# Holliday junction recognition protein (Hjurp), Mus musculus

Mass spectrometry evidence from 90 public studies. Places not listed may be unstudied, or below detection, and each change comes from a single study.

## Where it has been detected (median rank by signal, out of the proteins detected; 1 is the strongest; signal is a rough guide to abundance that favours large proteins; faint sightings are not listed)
  lymph node T cells; no. 2000 of 7000 (1 study)
  E0771 cells; no. 2000 of 6000 (1 study)
  IMG microglial cells; no. 2400 of 8100 (1 study)
  induced regulatory T cells; no. 1800 of 3800 (1 study)
  CGR8 cells; no. 2300 of 6000 (1 study)
  Hepa 1-6 cells; no. 2800 of 7800 (1 study)
  pre-B cells; no. 1900 of 3100 (1 study)
  MII oocytes; no. 2500 of 5200 (2 studies, 2000 to 3000)
  MH22a cells; no. 2900 of 6300 (1 study)
  spermatogonia; no. 2800 of 5900 (2 studies, 2700 to 2900)
  embryo; no. 2700 of 5400 (2 studies, 2300 to 3100)
  embryonic stem cells; no. 2800 of 5600 (17 studies, middle half 2500 to 3400)
  ML-1 cells; no. 3200 of 7000 (1 study)
  retinal progenitor cells; no. 2700 of 4700 (1 study)
  Th2 cells; no. 3400 of 7200 (2 studies, 3000 to 3800)
  B16-F10 cells; no. 3500 of 7400 (1 study)
  CD8+ T cells; no. 3400 of 6800 (6 studies, 3000 to 3600)
  embryonic fibroblasts; no. 3500 of 6900 (5 studies, 2500 to 4700)
  cytotoxic T cells; no. 3500 of 6700 (4 studies, 3300 to 3900)
  Th17 cells; no. 3400 of 6000 (1 study)
  anterior presomitic mesoderm; no. 3800 of 7500 (1 study)
  posterior presomitic mesoderm; no. 3900 of 7400 (1 study)
  T cells; no. 3900 of 7400 (1 study)
  pluripotent stem cells; no. 3800 of 7000 (1 study)
  bone marrow-derived macrophages; no. 4100 of 7800 (1 study)
  somites; no. 4100 of 7500 (1 study)
  head; no. 3600 of 5800 (1 study)
  bone marrow inflammatory monocytes; no. 3900 of 6700 (1 study)
  blood progenitor cells; no. 4400 of 8300 (1 study)
  testis; no. 4800 of 9600 (2 studies, 3700 to 5800)
  spermatocytes; no. 4100 of 7000 (1 study)
  Neuro-2a cells; no. 4300 of 7200 (2 studies, 4000 to 4700)
  MutuDC cells; no. 4400 of 6400 (1 study)
  MIN6 cells; no. 5200 of 8300 (1 study)
  NIH-3T3 cells; no. 4800 of 6800 (1 study)
  B cells; no. 5200 of 7500 (1 study)
  spinal cord stem cell cultures; no. 5300 of 7700 (1 study)

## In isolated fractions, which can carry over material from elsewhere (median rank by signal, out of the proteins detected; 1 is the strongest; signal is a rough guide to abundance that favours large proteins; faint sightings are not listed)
  embryonic stem cells, chromatin; no. 1700 of 7900 (1 study)

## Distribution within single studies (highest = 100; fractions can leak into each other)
  MII oocytes 100, late 1-cell embryo 53, blastocyst 40, 4-cell embryo 23, down to 8-cell embryo 11

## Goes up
  B cells purified from lymph nodes of adult C57BL/6 mice; anti-CD40 + IL-4 (40 h) vs naive: quantified only in CD40 + IL-4 (n=3)
  B cells purified from lymph nodes of adult C57BL/6 mice; anti-IgM (40 h) vs naive: quantified only in IgM (n=3)
  B cells purified from lymph nodes of adult C57BL/6 mice; anti-IgM + anti-CD40 (40 h) vs naive: quantified only in IgM + CD40 (n=3)
  B cells purified from lymph nodes of adult C57BL/6 mice; anti-IgM + anti-CD40 + IL-4 (40 h) vs naive: quantified only in IgM + CD40 + IL-4 (n=3)
  B cells purified from lymph nodes of adult C57BL/6 mice; anti-IgM + IL-4 (40 h) vs naive: quantified only in IgM + IL-4 (n=3)
  primary CD4+ T cells from mice transduced with a Foxk1 vector vs primary CD4+ T cells from mice transduced with an empty vector; FOXK1 overexpression vs empty vector, non-stimulated: 1.6× (n=4)
  activated OT-1 CD8 T cells expanded in culture from mouse lymph nodes, fixed and sorted by cell cycle phase; late G1 (high phospho-Rb) vs G0/early G1 (low phospho-Rb): 1.9× (n=3)
  activated OT-1 CD8 T cells expanded in culture from mouse lymph nodes, fixed and sorted by cell cycle phase; G2 and M phase vs late G1 phase: 1.8× (n=3)
  CD8+ T cells from wild-type mice; CD3/CD28 stimulation for 48 h vs not stimulated, Foxk1 knockout: quantified only in KO 48 h (n=4)
  mouse embryonic fibroblasts and early iPSC colonies during reprogramming with Yamanaka factors; CYLD-deficient vs wild-type, day 4 of reprogramming: 1.9× (n=3)
  mouse embryonic stem cells (E14TG2a) differentiated towards epiblast-like cells; 24 h of epiblast-like cell induction vs untreated: 2.2× (n=4)
  mouse embryonic stem cells (E14TG2a) differentiated towards epiblast-like cells; 48 h of epiblast-like cell induction vs untreated: 3× (n=4)
  mouse embryonic stem cells (E14TG2a) differentiated towards epiblast-like cells; 72 h of epiblast-like cell induction vs untreated: 2.3× (n=4)
  mouse E14Tg2a embryonic stem cells; serum/LIF steady state vs 2iL ground state: 2.5× (n=3)
  mouse E14Tg2a embryonic stem cells; epiblast-like stem cells (72 h) vs 2iL ground state: 2.9× (n=3)
  mouse E14Tg2a embryonic stem cells; 2iL to serum/LIF for 1 day vs 2iL: 2.2× (n=3)
  mouse E14Tg2a embryonic stem cells; 2iL to serum/LIF for 3 days vs 2iL: 1.7× (n=3)
  mouse embryonic stem cell-derived gastruloids; 72 h vs 0 h: 1.5× (n=3)
  mouse embryonic stem cell-derived gastruloids; 96 h vs 0 h: 1.6× (n=3)
  liver of male C57BL/6 mice; NPLC0393 vs no NPLC0393, both with CCl4: 3.4× (n=3)
  sorted male germ cells from mouse testis; early pachytene vs zygotene spermatocytes: 3.5× (n=3)

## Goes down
  splenic follicular B cells from mice, sorted and activated in culture with anti-IgM and IL-4 for 24 h; Myc knockout vs control: quantified only in Control (n=3)
  primary B cells from mouse lymph nodes, activated in culture; rapamycin vs no rapamycin, both with anti-IgM + anti-CD40 + IL-4: quantified only in IgM+CD40+IL-4 (n=3)
  splenic CD23+ B cells from mice, purified and stimulated in vitro; TLR9 ligand added vs none, in Rock1 knockout B cells stimulated with anti-IgM and anti-CD40: 1.3× (n=4)
  mouse Ba/F3 pro-B cells expressing JAK2 V617F; Ybx1 shRNA knockdown vs non-targeting shRNA: 1.5× (n=4)
  tibial bone marrow of adult male C57BL/6JCrl mice; adenine-induced chronic kidney disease vs control diet, both vehicle-treated: 1.7× (n=5)
  membrane fraction of bone marrow cells from INR leukemic mice co-cultured with bone marrow endothelial cells; Compound 27 Elovl1 inhibitor (7 days) vs vehicle: quantified only in 7 d vehicle (n=3)
  mouse CD8 T cells activated and expanded in culture for 8 days; SGC-0946 vs DMSO: 1.7× (n=4)
  mouse EPP2 pancreatic cancer cells with doxycycline-induced Cas9; Ctu1 knockout vs control, both with 50 nM rapamycin: 1.7× (n=5)
  mouse EPP2 pancreatic cancer cells with doxycycline-induced Cas9; Elp3 knockout vs control, both with 50 nM rapamycin: 2.2× (n=5)
  mouse EPP2 pancreatic cancer cells with doxycycline-induced Cas9; 50 nM rapamycin (40 h) vs DMSO in Ctu1 knockout cells: 1.9× (n=5)
  mouse EPP2 pancreatic cancer cells with doxycycline-induced Cas9; 50 nM rapamycin (40 h) vs DMSO in Elp3 knockout cells: 2.1× (n=5)
  mouse oocytes and preimplantation embryos; late 1-cell embryo vs MII oocyte: 1.7× (n=3)
  mouse oocytes and preimplantation embryos; late 2-cell embryo vs late 1-cell embryo: 2.8× (n=3)
  liver of male C57BL/6 mice; CCl4 vs olive oil control: 1.8× (n=3)
  cultured primary mouse mast cells; IgE and IL-4 vs untreated: 1.8× (n=4)
  cultured primary mouse mast cells; IL-4 and IL-33 vs untreated: 2× (n=4)
  cultured primary mouse mast cells; IgE, IL-4 and IL-33 vs untreated: 3× (n=4)
  oocyte-like cells (mini-oocytes) induced in culture from mouse embryonic stem cells vs fully grown oocytes collected from ovaries of mice; 8F mini-oocytes (day 21) vs in vivo fully grown oocytes: 2.6× (n=3)
  RAW264.7-Dox-Cas9 mouse macrophage cells with Cas9 induced by doxycycline; LPS vs untreated, in ROSA control knockout cells: 3.2× (n=3)
  sorted male germ cells from mouse testis; zygotene vs leptotene spermatocytes: 24× (n=3)
  spleen of C57BL/6J mice; 4 weeks vs 1 week of age: 1.5× (n=10)
  in vitro-expanded IL-17-producing γδ T cells from mouse lymph nodes; IL-1β and IL-23 (psoriatic) vs IL-7 alone (homeostatic): 1.9× (n=12)

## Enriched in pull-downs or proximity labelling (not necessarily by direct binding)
  streptavidin pull-downs of EdU-labelled DNA-bound proteins from murine polyomavirus-infected C57 mouse embryonic fibroblasts; EdU pulse-chase (2 h) vs DMSO control with 2 h chase: quantified only in Chase EdU (n=5)
  streptavidin pull-downs of biotinylated proteins from S-phase synchronized mouse NIH3T3 cells; MCM2-TurboID pull-down vs control: quantified only in MCM2 (n=2)
  streptavidin pull-downs of biotinylated proteins from S-phase synchronized mouse NIH3T3 cells; POLE3-TurboID pull-down vs control: quantified only in POLE3 (n=2)
  streptavidin pull-downs of biotinylated proteins from S-phase synchronized mouse NIH3T3 cells; POLE4-TurboID pull-down vs control: quantified only in POLE4 (n=2)
  streptavidin pull-downs with biotinylated RNA oligonucleotides from lysate of mouse NSC-34 cells; Biotin-pd7SK pull-down vs scrambled Biotin-scr control: 3.3× (n=3)

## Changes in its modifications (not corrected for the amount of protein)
  S463 phosphorylation (Q6PG16): mouse NIH3T3 cell clones stably expressing human Erk1; day 3 vs day 1 after plating, Erk1 R84H: 2.3× lower (n=3)
  S499 phosphorylation (Q6PG16): mouse Ba/F3 pro-B cells expressing JAK2; ruxolitinib and EPO vs EPO alone, wild-type JAK2: quantified only in WT EPO (n=4)
  S503 phosphorylation (Q6PG16): mouse embryonic stem cells (E14TG2a) differentiated towards epiblast-like cells; 72 h of epiblast-like cell induction vs untreated: 3× higher (n=4)
  S567 phosphorylation (Q6PG16): mouse Ba/F3 pro-B cells expressing JAK2 V617F; Ybx1 shRNA knockdown vs non-targeting shRNA: 1.7× lower (n=4)
  S567 phosphorylation (Q6PG16): mouse Ba/F3 cells expressing FLT3-ITD with the insertion in the juxtamembrane domain; quizartinib (24 h) vs untreated: 2.1× lower (n=4)
  S567 phosphorylation (Q6PG16): mouse embryonic stem cells (E14TG2a) differentiated towards epiblast-like cells; 72 h of epiblast-like cell induction vs untreated: 1.7× higher (n=4)
  S567 phosphorylation (Q6PG16): mouse NMuMG mammary epithelial cells stably expressing the indicated construct; Fgfr2 lacking exon 18 overexpression vs GFP: 1.6× lower (n=4)
  S602 phosphorylation (Q6PG16): mouse 3T3-L1 adipocytes differentiated in culture; TNF vs untreated, both insulin-stimulated: 14× higher (n=4)
  S602 phosphorylation (Q6PG16): mouse 3T3-L1 adipocytes differentiated in culture; TNF vs untreated, both unstimulated: 20× higher (n=4)
  S602 phosphorylation (Q6PG16): quiescent primary lung fibroblasts from mice, grown to confluence in culture; 450 mOsm/l medium vs 350 mOsm/l control, both at 37 °C: 1.5× lower (n=2)
  S611 phosphorylation (Q6PG16): mouse Ba/F3 pro-B cells expressing JAK2 V617F; Ybx1 shRNA knockdown vs non-targeting shRNA: 1.7× higher (n=4)
  S613 phosphorylation (Q6PG16): mouse embryonic stem cells (E14TG2a) differentiated towards epiblast-like cells; 24 h of epiblast-like cell induction vs untreated: 3.1× higher (n=4)
  S613 phosphorylation (Q6PG16): mouse embryonic stem cells (E14TG2a) differentiated towards epiblast-like cells; 72 h of epiblast-like cell induction vs untreated: 2.9× higher (n=4)